## Oryza sativa Os04g0613600, Os04g0613600 protein

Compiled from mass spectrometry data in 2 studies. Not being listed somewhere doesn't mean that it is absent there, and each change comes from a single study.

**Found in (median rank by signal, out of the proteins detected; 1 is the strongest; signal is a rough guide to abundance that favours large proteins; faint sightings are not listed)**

shoot: rank 310 of 4300 (1 study)
shoot (Oryza sativa with Rhizoctonia solani): rank 360 of 4300 (1 study)
leaf (Oryza sativa with Schizotetranychus oryzae): rank 250 of 510 (1 study)

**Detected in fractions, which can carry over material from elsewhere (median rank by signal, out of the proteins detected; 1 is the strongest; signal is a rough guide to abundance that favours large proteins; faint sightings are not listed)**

shoot, extracellular vesicles: rank 530 of 3900 (1 study)
shoot, extracellular vesicles (Oryza sativa with Rhizoctonia solani): rank 640 of 3300 (1 study)